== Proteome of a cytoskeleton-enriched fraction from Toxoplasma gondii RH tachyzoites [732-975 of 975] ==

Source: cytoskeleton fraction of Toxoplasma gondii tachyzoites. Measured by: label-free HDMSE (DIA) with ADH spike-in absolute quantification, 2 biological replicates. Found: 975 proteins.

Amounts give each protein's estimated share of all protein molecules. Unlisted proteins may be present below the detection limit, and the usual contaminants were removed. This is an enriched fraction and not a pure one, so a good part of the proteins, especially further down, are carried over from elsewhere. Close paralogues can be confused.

732. TGGT1_269010 (AP2 domain transcription factor AP2VIII-7) [S7WDI4] | 120 ppm, detected in 1 of 2
733. TGGT1_359190 (Leucine rich repeat protein) [S7UIY6] | 120 ppm, detected in 1 of 2
734. TGGT1_204130 (Perforin-like protein PLP1) [S7UUF6] | 110 ppm, detected in 1 of 2
735. TGGT1_208790 (Putative MC family transporter) [A0A125YLN1] | 110 ppm, detected in 1 of 2
736. TGGT1_203970 (Dolichyl-diphosphooligosaccharide--protein glycosyltransferase 48 kDa subunit) [S7WA79] | 110 ppm, detected in 1 of 2
737. TGGT1_313990 (CBF/Mak21 family protein) [S7W9B0] | 110 ppm, detected in 1 of 2
738. TGGT1_297180 (CRAL/TRIO domain-containing protein) [S7VTN2] | 110 ppm, detected in 1 of 2
739. TGGT1_228100 (WD domain, G-beta repeat-containing protein) [S7WD55] | 110 ppm, detected in 1 of 2
740. TGGT1_309220 (GTPase activating protein for Arf protein) [S7W7Q4] | 110 ppm, detected in 1 of 2
741. TGGT1_263580 (Bromodomain-containing protein) [A0A125YZ61] | 110 ppm, detected in 1 of 2
742. TGGT1_244650 (Putative eukaryotic initiation factor-5) [S7VTS5] | 110 ppm, detected in 1 of 2
743. TGGT1_310320 (Calreticulin family protein) [S7W7V0] | 110 ppm, detected in 1 of 2
744. TGGT1_206300 (SAM-dependent methyltransferase RsmB-F/NOP2-type catalytic core domain-containing protein) [S7UUP8] | 110 ppm, detected in 1 of 2
745. TGGT1_221950 (Putative splicesome-associated protein) [S7ULB8] | 110 ppm, detected in 1 of 2
746. TGGT1_244100 (SnoRNA binding domain-containing protein) [S7UEN2] | 110 ppm, detected in 1 of 2
747. TGGT1_244380 (Cactin) [S7VMZ6] | 110 ppm, detected in 1 of 2
748. TGGT1_236070 (Pyrroline-5-carboxylate reductase) [S7W608] | 110 ppm, detected in 1 of 2
749. TGGT1_258150 (Proteasome subunit alpha type) [A0A125YZI1] | 100 ppm, detected in 1 of 2
750. TGGT1_310700 (Serine/threonine-protein phosphatase) [A0A125YY12] | 100 ppm, detected in 1 of 2
751. TGGT1_318560 (ATPase/histidine kinase/DNA gyrase B/HSP90 domain-containing protein) [S7UKA1] | 100 ppm, detected in 1 of 2
752. TGGT1_246940 (Uncharacterized protein) [S7V0W6] | 100 ppm, detected in 1 of 2
753. TGGT1_289600 (Heat shock protein HSP29) [A0A125YQI3] | 100 ppm
754. TGGT1_209170 (Transmembrane protein) [A0A125YP00] | 100 ppm
755. TGGT1_263080 (Uncharacterized protein) [A0A125YLH9] | 100 ppm, detected in 1 of 2
756. TGGT1_240090 (Putative rhoptry kinase family protein ROP34) [S7UR61] | 100 ppm
757. TGGT1_225020 (Uncharacterized protein) [S7W514] | 100 ppm, detected in 1 of 2
758. TGGT1_249630 (Glutathione S-transferase_ N-terminal domain-containing protein) [S7V075] | 100 ppm, detected in 1 of 2
759. TGGT1_225850 (Peptidase_ M28 family protein) [S7W5H3] | 100 ppm, detected in 1 of 2
760. TGGT1_319350 (SAG-related sequence SRS17B) [A0A125YRK7] | 100 ppm, detected in 1 of 2
761. TGGT1_237230 (Transmembrane protein) [S7UQ33] | 100 ppm
762. TGGT1_223760 (Uncharacterized protein) [S7UWN8] | 100 ppm, detected in 1 of 2
763. TGGT1_236970 (SWI2/SNF2-containing PHD finger protein) [S7VZH4] | 99 ppm, detected in 1 of 2
764. TGGT1_209860 (SRP40_ C-terminal domain-containing protein) [S7VXU1] | 99 ppm, detected in 1 of 2
765. TGGT1_237520 (SANT domain-containing protein) [S7UR69] | 99 ppm, detected in 1 of 2
766. TGGT1_260520 (Uncharacterized protein) [S7UYP6] | 99 ppm, detected in 1 of 2
767. TGGT1_215430 (Uncharacterized protein) [A0A125YME6] | 98 ppm, detected in 1 of 2
768. TGGT1_309740 (Small nuclear ribonucleoprotein Sm D3) [A0A125YS34] | 98 ppm, detected in 1 of 2
769. TGGT1_219200 (DEAD/DEAH box RNA helicase family protein) [S7V240] | 98 ppm, detected in 1 of 2
770. TGGT1_244390 (Coatomer epsilon subunit protein) [S7VTV8] | 98 ppm, detected in 1 of 2
771. TGGT1_201840 (Aspartyl protease ASP1) [S7UV48] | 98 ppm, detected in 1 of 2
772. TGGT1_234610 (WD-40 repeat protein) [S7WBJ5] | 98 ppm, detected in 1 of 2
773. TGGT1_203290 (Uncharacterized protein) [S7UV87] | 98 ppm, detected in 1 of 2
774. TGGT1_224900 (Putative adenylate kinase) [A0A125YJX8] | 97 ppm, detected in 1 of 2
775. TGGT1_248320 (Carrier superfamily protein) [S7WGM8] | 97 ppm, detected in 1 of 2
776. TGGT1_224960 (Preprotein translocase subunit Sec66) [S7UW55] | 97 ppm, detected in 1 of 2
777. TGGT1_248390 (Ribosomal protein RPL26) [A0A125YI79] | 96 ppm, detected in 1 of 2
778. TGGT1_244150 (Glycerate kinase) [S7UEM6] | 96 ppm, detected in 1 of 2
779. TGGT1_222360 (E3 UFM1-protein ligase 1-like N-terminal domain-containing protein) [S7UL88] | 96 ppm
780. TGGT1_229740 (Uncharacterized protein) [S7V2J1] | 95 ppm, detected in 1 of 2
781. TGGT1_299060 (Sodium/hydrogen exchanger NHE2) [S7ULM5] | 95 ppm, detected in 1 of 2
782. TGGT1_234390 (Uncharacterized protein) [S7UVG6] | 95 ppm, detected in 1 of 2
783. TGGT1_286790 (Nuclear factor NF2) [A0A125YP28] | 95 ppm, detected in 1 of 2
784. TGGT1_271060 (Sec1 family protein) [A0A125YXG6] | 94 ppm, detected in 1 of 2
785. TGGT1_310750 (Emp24/gp25L/p24 family protein) [S7W275] | 93 ppm, detected in 1 of 2
786. TGGT1_313970 (Phytanoyl-CoA dioxygenase (PhyH) superfamily protein) [S7UU29] | 93 ppm, detected in 1 of 2
787. TGGT1_210370 (RNA helicase-1) [S7UNR8] | 93 ppm, detected in 1 of 2
788. TGGT1_231430 (Putative oligosaccharyl transferase stt3 protein) [S7WBT5] | 92 ppm, detected in 1 of 2
789. TGGT1_246730 (rRNA-processing protein EBP2) [S7W9L9] | 92 ppm, detected in 1 of 2
790. TGGT1_237560 (Iron-sulfur cluster protein ISCU) [A0A125YQA9] | 92 ppm, detected in 1 of 2
791. TGGT1_215060 (Putative small GTP-binding protein sar1) [A0A125YHQ9] | 92 ppm, detected in 1 of 2
792. TGGT1_219700 (Putative DNA replication licensing factor MCM4) [S7V296] | 91 ppm, detected in 1 of 2
793. TGGT1_242790B (Putative trichohyalin) [S7W0Q0] | 91 ppm, detected in 1 of 2
794. TGGT1_230430 (Putative vesicle-associated membrane protein) [A0A125YLL6] | 90 ppm, detected in 1 of 2
795. TGGT1_234520 (U2 snRNP auxiliary factor large subunit) [A0A125YRC0] | 90 ppm, detected in 1 of 2
796. TGGT1_226370 (Dgat2l1-prov protein) [A0A125YU57] | 89 ppm, detected in 1 of 2
797. TGGT1_207990 (Putative rRNA methyltransferase) [A0A125YWK0] | 88 ppm, detected in 1 of 2
798. TGGT1_286750 (MA3 domain-containing protein) [A0A125YUI3] | 88 ppm, detected in 1 of 2
799. TGGT1_218590 (Protein phosphatase 2C domain-containing protein) [S7WA48] | 87 ppm, detected in 1 of 2
800. TGGT1_202620 (Transmembrane protein) [S7UVJ3] | 87 ppm, detected in 1 of 2
801. TGGT1_241240 (Transmembrane protein) [S7USD1] | 87 ppm, detected in 1 of 2
802. TGGT1_264870 (Sodium:neurotransmitter symporter family protein) [S7VV37] | 86 ppm, detected in 1 of 2
803. TGGT1_310118 (Small ribosomal subunit protein mS29) [S7UT94] | 86 ppm, detected in 1 of 2
804. TGGT1_294220 (C6H2-type domain-containing protein) [A0A125YZN6] | 86 ppm, detected in 1 of 2
805. TGGT1_294240 (Transmembrane protein) [S7UIM3] | 85 ppm, detected in 1 of 2
806. TGGT1_223790 (Apicomplexan specific, related protein) [S7W4T5] | 85 ppm, detected in 1 of 2
807. TGGT1_252340 (Uncharacterized protein) [S7UNE9] | 83 ppm, detected in 1 of 2
808. TGGT1_305290 (Putative vacuolar atp synthase subunit e) [S7UI40] | 83 ppm
809. TGGT1_201710 (WD domain_ G-beta repeat-containing protein) [A0A125YMJ9] | 82 ppm, detected in 1 of 2
810. TGGT1_313130 (Nop14-like family protein) [S7W1J7] | 81 ppm, detected in 1 of 2
811. TGGT1_266970 (Ubiquitin-like domain-containing protein) [S7UHF3] | 81 ppm, detected in 1 of 2
812. TGGT1_265840 (Uncharacterized protein) [S7UGT4] | 81 ppm, detected in 1 of 2
813. TGGT1_244880 (DNA-directed RNA polymerase subunit) [S7USW6] | 80 ppm, detected in 1 of 2
814. TGGT1_249320 (Flavodoxin domain-containing protein) [S7V0F8] | 80 ppm, detected in 1 of 2
815. TGGT1_299110 (Cleft lip and palate transmembrane protein 1 (Clptm1) protein) [S7UMP9] | 79 ppm, detected in 1 of 2
816. TGGT1_268630 (YagE family protein) [S7WKS2] | 79 ppm, detected in 1 of 2
817. TGGT1_316530 (Putative myosin heavy chain) [S7UL82] | 79 ppm, detected in 1 of 2
818. TGGT1_253370 (Transmembrane protein) [S7ULP2] | 78 ppm, detected in 1 of 2
819. TGGT1_279420 (Tsp1 domain TSP12 (Precursor),related protein) [S7UHN0] | 77 ppm, detected in 1 of 2
820. TGGT1_297530 (DNA-directed RNA polymerase subunit beta) [S7UKT4] | 77 ppm, detected in 1 of 2
821. TGGT1_207370 (Uncharacterized protein) [S7VYC5] | 77 ppm, detected in 1 of 2
822. TGGT1_300120 (Aminotransferase_ class V superfamily protein) [S7UGI2] | 76 ppm, detected in 1 of 2
823. TGGT1_265530 (RNA recognition motif-containing protein) [A0A125YR61] | 76 ppm, detected in 1 of 2
824. TGGT1_297940 (Single-strand binding protein) [S7UKT9] | 76 ppm, detected in 1 of 2
825. TGGT1_310760 (Protein phosphatase 2C domain-containing protein) [S7W916] | 76 ppm, detected in 1 of 2
826. TGGT1_293510 (Poly(ADP-ribose) polymerase and DNA-Ligase Zn-finger region domain-containing protein) [S7UHM3] | 76 ppm, detected in 1 of 2
827. TGGT1_306190 (Uncharacterized protein) [S7VQT7] | 75 ppm, detected in 1 of 2
828. TGGT1_228065 (Uncharacterized protein) [S7UWZ5] | 75 ppm, detected in 1 of 2
829. TGGT1_203080 (RNA recognition motif-containing protein) [A0A125YL77] | 75 ppm, detected in 1 of 2
830. TGGT1_320490 (N-acyl-phosphatidylethanolamine-hydrolyzing phospholipase D family protein) [S7VSP7] | 75 ppm, detected in 1 of 2
831. TGGT1_258090 (Uncharacterized protein) [S7WER5] | 74 ppm, detected in 1 of 2
832. TGGT1_215010 (Protease prsW family protein) [S7UQI3] | 74 ppm, detected in 1 of 2
833. TGGT1_207620 (Pyridine nucleotide-disulfide oxidoreductase domain-containing protein) [S7VY56] | 74 ppm, detected in 1 of 2
834. TGGT1_320460 (ABC transporter transmembrane region domain-containing protein) [S7UJZ9] | 74 ppm, detected in 1 of 2
835. TGGT1_310640 (Phosphorylase family protein) [A0A125YRW3] | 74 ppm, detected in 1 of 2
836. TGGT1_312530 (Splicing factor_ CC1 family protein) [S7W8F0] | 73 ppm, detected in 1 of 2
837. TGGT1_243440 (Histone lysine acetyltransferase GCN5-B) [A0A125YI36] | 73 ppm, detected in 1 of 2
838. TGGT1_206340 (Transmembrane protein) [S7UTS4] | 73 ppm, detected in 1 of 2
839. TGGT1_306960 (Phenylalanine--tRNA ligase_ beta subunit protein) [S7USY3] | 73 ppm, detected in 1 of 2
840. TGGT1_237250 (GOLD domain-containing protein) [S7W5F1] | 72 ppm, detected in 1 of 2
841. TGGT1_257340 (Ras family protein) [A0A125YZS8] | 71 ppm, detected in 1 of 2
842. TGGT1_289620 (Cathepsin CPC1) [S7UPV8] | 71 ppm, detected in 1 of 2
843. TGGT1_210960 (Putative replication factor C subunit 4) [S7UKN7] | 71 ppm, detected in 1 of 2
844. TGGT1_206470 (Dihydrolipoyl dehydrogenase) [A0A125YH62] | 70 ppm, detected in 1 of 2
845. TGGT1_292920 (Putative heat shock protein 75) [A0A125YFW1] | 69 ppm, detected in 1 of 2
846. TGGT1_232380 (WD domain_ G-beta repeat-containing protein) [S7V2N8] | 69 ppm, detected in 1 of 2
847. TGGT1_273950 (Putative replication factor C subunit 5) [A0A125YX47] | 68 ppm, detected in 1 of 2
848. TGGT1_252290 (Importin subunit alpha) [A0A125YIC7] | 68 ppm, detected in 1 of 2
849. TGGT1_260670 (Putative centrin) [S7W7A1] | 68 ppm, detected in 1 of 2
850. TGGT1_270960 (Digestive organ expansion factor-like protein) [S7WDA9] | 68 ppm, detected in 1 of 2
851. TGGT1_232180 (UBA/TS-N domain-containing protein) [S7WBP2] | 68 ppm, detected in 1 of 2
852. TGGT1_248890 (Actin-like protein ALP3b) [S7WGJ5] | 67 ppm, detected in 1 of 2
853. TGGT1_238380 (Uncharacterized protein) [S7URU1] | 67 ppm, detected in 1 of 2
854. TGGT1_267650 (Uncharacterized protein) [S7VQ67] | 66 ppm, detected in 1 of 2
855. TGGT1_205558 (NAC domain-containing protein) [S7W330] | 66 ppm, detected in 1 of 2
856. TGGT1_265410 (G-protein beta WD-40 repeat containing protein) [S7UGX7] | 66 ppm, detected in 1 of 2
857. TGGT1_237820 (IMC sub-compartment protein ISP2) [A0A125YYM9] | 66 ppm, detected in 1 of 2
858. TGGT1_267600 (FHA domain-containing protein) [S7VQ61] | 66 ppm, detected in 1 of 2
859. TGGT1_275650 (Uncharacterized protein) [A0A125YZ25] | 65 ppm, detected in 1 of 2
860. TGGT1_281640 (Transmembrane protein) [S7W489] | 65 ppm, detected in 1 of 2
861. TGGT1_227000 (Uncharacterized protein) [S7WD32] | 64 ppm, detected in 1 of 2
862. TGGT1_275700 (Transmembrane protein) [S7UNE5] | 63 ppm, detected in 1 of 2
863. TGGT1_213000 (Putative replication factor C_ subunit 5) [S7VWW6] | 62 ppm, detected in 1 of 2
864. TGGT1_227900 (AP2 domain transcription factor AP2X-1) [S7W5X1] | 62 ppm, detected in 1 of 2
865. TGGT1_258980 (Cell differentiation protein RCD1) [A0A125YIK7] | 61 ppm, detected in 1 of 2
866. TGGT1_215610 (Uncharacterized protein) [S7UQT7] | 61 ppm, detected in 1 of 2
867. TGGT1_270840 (Poly [ADP-ribose] polymerase) [S7V536] | 60 ppm, detected in 1 of 2
868. TGGT1_259090 (Ubiquitin-conjugating enzyme subfamily protein) [S7UYT8] | 59 ppm, detected in 1 of 2
869. TGGT1_258040 (Uncharacterized protein) [S7UZ42] | 59 ppm, detected in 1 of 2
870. TGGT1_293320 (Transmembrane protein) [S7UIT6] | 59 ppm, detected in 1 of 2
871. TGGT1_266270 (Short-chain-acyl-CoA dehydrogenase) [S7VW50] | 58 ppm, detected in 1 of 2
872. TGGT1_228760 (CRAL/TRIO domain-containing protein) [A0A125YGW4] | 58 ppm, detected in 1 of 2
873. TGGT1_260500 (Putative COPI associated protein) [A0A125YRK9] | 58 ppm, detected in 1 of 2
874. TGGT1_297495 (Uncharacterized protein) [S7UKZ2] | 57 ppm, detected in 1 of 2
875. TGGT1_267045 (Ras family protein) [S7UHC7] | 57 ppm, detected in 1 of 2
876. TGGT1_312480 (Putative uracil phosphoribosyltransferase FUR1) [A0A125YML2] | 56 ppm, detected in 1 of 2
877. TGGT1_247350 (Thioredoxin domain-containing protein) [A0A125YFL3] | 56 ppm, detected in 1 of 2
878. TGGT1_267590 (Transmembrane protein) [S7VW26] | 56 ppm, detected in 1 of 2
879. TGGT1_271280 (60S ribosome subunit biogenesis protein NIP7 homolog) [A0A125YWY6] | 55 ppm, detected in 1 of 2
880. TGGT1_231350 (Glucosamine-fructose-6-phosphate aminotransferase) [S7V2L2] | 55 ppm, detected in 1 of 2
881. TGGT1_217540 (RNA recognition motif-containing protein) [S7WAA2] | 54 ppm, detected in 1 of 2
882. TGGT1_295320 (Putative embryo sac development arrest EDA7) [A0A125YVU8] | 53 ppm, detected in 1 of 2
883. TGGT1_320600 (Cold-shock DNA-binding domain-containing protein) [S7VSL4] | 53 ppm, detected in 1 of 2
884. TGGT1_251950 (Ribosomal protein l7/l12 c-terminal domain-containing protein) [S7V029] | 52 ppm, detected in 1 of 2
885. TGGT1_265520 (Uncharacterized protein) [S7UHZ7] | 52 ppm, detected in 1 of 2
886. TGGT1_305190 (CorA family Mg2+ transporter protein) [S7UH40] | 52 ppm, detected in 1 of 2
887. TGGT1_266710 (NEK kinase) [S7UHC5] | 51 ppm, detected in 1 of 2
888. TGGT1_290720 (Putative vacuolar proton translocating ATPase subunit) [S7UQ16] | 51 ppm, detected in 1 of 2
889. TGGT1_226600 (Putative syntaxin 5) [A0A125YTV9] | 50 ppm, detected in 1 of 2
890. TGGT1_290340 (HEAT repeat-containing protein) [S7UP74] | 50 ppm, detected in 1 of 2
891. TGGT1_219790A (Pre-mRNA processing factor PRP3) [S7V290] | 50 ppm, detected in 1 of 2
892. TGGT1_235660 (Transmembrane protein) [S7URM5] | 50 ppm, detected in 1 of 2
893. TGGT1_316270 (Putative Rab geranylgeranyl transferase type II beta subunit) [S7VUY6] | 49 ppm, detected in 1 of 2
894. TGGT1_271920 (Uncharacterized protein) [S7V3V2] | 49 ppm, detected in 1 of 2
895. TGGT1_227948 (Peptidase M16 inactive domain-containing protein) [S7W5W7] | 49 ppm, detected in 1 of 2
896. TGGT1_219860 (DNA helicase) [S7V1T5] | 49 ppm, detected in 1 of 2
897. TGGT1_297470 (Putative myosin light chain 2) [A0A125YSU4] | 49 ppm, detected in 1 of 2
898. TGGT1_215160 (CRAL-TRIO domain-containing protein) [S7UQV7] | 48 ppm, detected in 1 of 2
899. TGGT1_269960 (14-3-3 superfamily protein) [S7V4X7] | 48 ppm, detected in 1 of 2
900. TGGT1_266720 (Uncharacterized protein) [S7UG47] | 47 ppm, detected in 1 of 2
901. TGGT1_211460 (Uncharacterized protein) [S7VZ49] | 47 ppm, detected in 1 of 2
902. TGGT1_207830 (MORN repeat-containing protein) [A0A125YQH1] | 47 ppm, detected in 1 of 2
903. TGGT1_288400 (LETM1 family protein) [S7UPG6] | 46 ppm, detected in 1 of 2
904. TGGT1_313670 (AP-1 complex subunit gamma) [S7UTL3] | 46 ppm, detected in 1 of 2
905. TGGT1_263060 (Proteasome/cyclosome repeat-containing protein) [S7UY70] | 46 ppm, detected in 1 of 2
906. TGGT1_289680 (Ras-related protein Rab11) [A0A125YY15] | 44 ppm, detected in 1 of 2
907. TGGT1_214820 (G-patch domain-containing protein) [S7W5T1] | 44 ppm, detected in 1 of 2
908. TGGT1_315770 (Cytochrome p450 superfamily protein) [S7UM31] | 42 ppm, detected in 1 of 2
909. TGGT1_308040 (ZPR1 zinc finger domain-containing protein) [S7V1X7] | 41 ppm, detected in 1 of 2
910. TGGT1_259280 (Uncharacterized protein) [S7UZ07] | 40 ppm, detected in 1 of 2
911. TGGT1_247220 (Nudix-type motif 9 isoform a family protein) [S7V1E9] | 40 ppm, detected in 1 of 2
912. TGGT1_255340 (Tetratricopeptide repeat-containing protein) [S7V1Z6] | 40 ppm, detected in 1 of 2
913. TGGT1_202120 (PH domain-containing protein) [S7UV62] | 39 ppm, detected in 1 of 2
914. TGGT1_265240 (Transmembrane protein) [S7UI10] | 39 ppm, detected in 1 of 2
915. TGGT1_293710 (Zn-finger in Ran binding protein and others domain-containing protein) [A0A125YUP5] | 38 ppm, detected in 1 of 2
916. TGGT1_292335 (Uncharacterized protein) [S7UNU8] | 37 ppm, detected in 1 of 2
917. TGGT1_212940 (Condensin-2 complex subunit H2 C-terminal domain-containing protein) [S7W3T1] | 37 ppm, detected in 1 of 2
918. TGGT1_223600 (Transmembrane protein) [S7W4W0] | 36 ppm, detected in 1 of 2
919. TGGT1_262080 (Brl1/Brr6 domain-containing protein) [S7UXY8] | 35 ppm, detected in 1 of 2
920. TGGT1_202300 (Inosine triphosphate pyrophosphatase) [S7W3F8] | 34 ppm, detected in 1 of 2
921. TGGT1_240870 (AP complex subunit beta) [S7URG1] | 34 ppm, detected in 1 of 2
922. TGGT1_237110 (Putative replication factor C subunit 2) [A0A125YUA4] | 34 ppm, detected in 1 of 2
923. TGGT1_306650 (DUF6827 domain-containing protein) [S7UHB8] | 34 ppm, detected in 1 of 2
924. TGGT1_239720 (Putative 50S ribosomal protein l24) [S7W011] | 34 ppm, detected in 1 of 2
925. TGGT1_270300 (Zinc finger, ZZ type protein) [S7WKI3] | 34 ppm, detected in 1 of 2
926. TGGT1_223500 (Uncharacterized protein) [S7W4X3] | 34 ppm, detected in 1 of 2
927. TGGT1_233190 (SKIP/SNW domain-containing protein) [S7V311] | 34 ppm, detected in 1 of 2
928. TGGT1_232250 (Catalase) [S7V3B9] | 34 ppm, detected in 1 of 2
929. TGGT1_239010 (Uncharacterized protein) [S7VZW8] | 33 ppm, detected in 1 of 2
930. TGGT1_220890 (Transmembrane protein) [A0A125YXQ8] | 33 ppm, detected in 1 of 2
931. TGGT1_293890 (Intraflagellar transport 80 family protein) [S7UIL7] | 33 ppm, detected in 1 of 2
932. TGGT1_269410 (STEEP1 domain-containing protein) [A0A125YSR6] | 33 ppm, detected in 1 of 2
933. TGGT1_301440 (Calcium-dependent protein kinase CDPK1) [S7UHK8] | 32 ppm, detected in 1 of 2
934. TGGT1_267080 (Putative 26S protease regulatory subunit 4) [A0A125YSZ9] | 32 ppm, detected in 1 of 2
935. TGGT1_232520 (Brix domain-containing protein) [A0A125YQE1] | 32 ppm, detected in 1 of 2
936. TGGT1_306070 (Cilia- and flagella-associated protein 263) [S7UH89] | 32 ppm, detected in 1 of 2
937. TGGT1_210840 (Arginyl-tRNA synthetase family protein) [S7UKP6] | 31 ppm, detected in 1 of 2
938. TGGT1_240070 (RNA recognition motif-containing protein) [A0A125YPT7] | 30 ppm, detected in 1 of 2
939. TGGT1_239540 (LEM3 (Ligand-effect modulator 3) family / CDC50 family protein) [A0A125YJ85] | 30 ppm, detected in 1 of 2
940. TGGT1_222300 (Transmembrane protein) [S7VTZ8] | 30 ppm, detected in 1 of 2
941. TGGT1_291120 (Trafficking protein mon1 subfamily protein) [S7W4I0] | 30 ppm, detected in 1 of 2
942. TGGT1_257440 (SCO1/SenC protein) [S7UZ11] | 30 ppm, detected in 1 of 2
943. TGGT1_294285 (Uncharacterized protein) [A0A125YTS0] | 29 ppm, detected in 1 of 2
944. TGGT1_249780 (Cyclic phosphodiesterase-like protein) [S7V0M9] | 28 ppm, detected in 1 of 2
945. TGGT1_226780 (Zinc finger_ C3HC4 type (RING finger) domain-containing protein) [S7WCU9] | 27 ppm, detected in 1 of 2
946. TGGT1_323020 (KRUF family protein) [S7VNR0] | 27 ppm, detected in 1 of 2
947. TGGT1_251510 (Ulp1 protease family_ C-terminal catalytic domain-containing protein) [S7V0G6] | 26 ppm, detected in 1 of 2
948. TGGT1_261010 (Putative tat-binding family protein) [A0A125YT32] | 26 ppm, detected in 1 of 2
949. TGGT1_297680 (Putative calmodulin) [S7VTM4] | 25 ppm, detected in 1 of 2
950. TGGT1_213810 (Iron-sulfur cluster protein ISCA) [S7UPC1] | 25 ppm, detected in 1 of 2
951. TGGT1_291600 (Gamma interferon inducible lysosomal thiol reductase (GILT) protein) [S7UPV3] | 25 ppm, detected in 1 of 2
952. TGGT1_297710 (Uncharacterized protein) [S7UKU6] | 24 ppm, detected in 1 of 2
953. TGGT1_208590 (V-type proton ATPase subunit H) [S7UIP4] | 24 ppm, detected in 1 of 2
954. TGGT1_202930 (Uncharacterized protein) [A0A125YJG9] | 23 ppm, detected in 1 of 2
955. TGGT1_284602 (Plasma membrane ATPase) [S7UNS6] | 23 ppm, detected in 1 of 2
956. TGGT1_222020 (Phosphoglycerate kinase) [S7UL61] | 23 ppm, detected in 1 of 2
957. TGGT1_314740 (PSP protein) [S7UMG6] | 22 ppm, detected in 1 of 2
958. TGGT1_359490 (Elongation factor 1-alpha) [S7UFX0] | 22 ppm, detected in 1 of 2
959. TGGT1_257740 (UMP-CMP kinase) [S7W7X0] | 22 ppm, detected in 1 of 2
960. TGGT1_288290 (Uncharacterized protein) [S7UQ79] | 20 ppm, detected in 1 of 2
961. TGGT1_277500 (Putative 26S proteasome regulatory subunit 7) [S7WFK2] | 18 ppm, detected in 1 of 2
962. TGGT1_254380 (Putative ribosomal protein L11) [S7UMU7] | 18 ppm, detected in 1 of 2
963. TGGT1_228400 (WD domain_ G-beta repeat-containing protein) [S7UXV0] | 17 ppm, detected in 1 of 2
964. TGGT1_209150 (Non-proton pumping type-II NADH dehydrogenase I) [S7VS32] | 17 ppm, detected in 1 of 2
965. TGGT1_305320 (mRNA capping enzyme) [S7UI76] | 17 ppm, detected in 1 of 2
966. TGGT1_229940 (Putative cyclophilin) [S7WBF7] | 16 ppm, detected in 1 of 2
967. TGGT1_258130 (Rab1 protein) [S7WES0] | 15 ppm, detected in 1 of 2
968. TGGT1_210790 (Putative dihydroorotate dehydrogenase reveal) [A0A125YJK0] | 15 ppm, detected in 1 of 2
969. TGGT1_268790 (Uncharacterized protein) [S7V4L0] | 15 ppm, detected in 1 of 2
970. TGGT1_315620 (V-type proton ATPase subunit C) [S7W1K5] | 13 ppm, detected in 1 of 2
971. TGGT1_217520 (Uncharacterized protein) [A0A125YV03] | 13 ppm, detected in 1 of 2
972. TGGT1_220025 (DUF4042 domain-containing protein) [S7W5E7] | 13 ppm, detected in 1 of 2
973. TGGT1_240970 (Uncharacterized protein) [S7USE6] | 13 ppm, detected in 1 of 2
974. TGGT1_249170 (Ras family protein) [S7V0C3] | 12 ppm, detected in 1 of 2
975. TGGT1_265370 (Uncharacterized protein) [S7UHY5] | 11 ppm, detected in 1 of 2